A0A3Q2U8K0 Alpha-2-macroglobulin-like protein 1(predicted), Gallus gallus

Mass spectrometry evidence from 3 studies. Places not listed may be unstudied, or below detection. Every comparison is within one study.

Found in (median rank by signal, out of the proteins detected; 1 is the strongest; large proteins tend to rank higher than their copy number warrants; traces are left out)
* blood plasma — rank 47 of 160 (1 study)
* bursa of Fabricius (Gallus gallus with Reticuloendotheliosis virus) — rank 3400 of 5600 (1 study)

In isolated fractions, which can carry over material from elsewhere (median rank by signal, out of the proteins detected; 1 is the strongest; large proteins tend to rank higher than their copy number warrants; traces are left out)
* egg yolk, extracellular vesicles — rank 63 of 490 (1 study)

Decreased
* blood plasma of broiler chickens | severe necrotic enteritis vs control | 1.6x (n=9)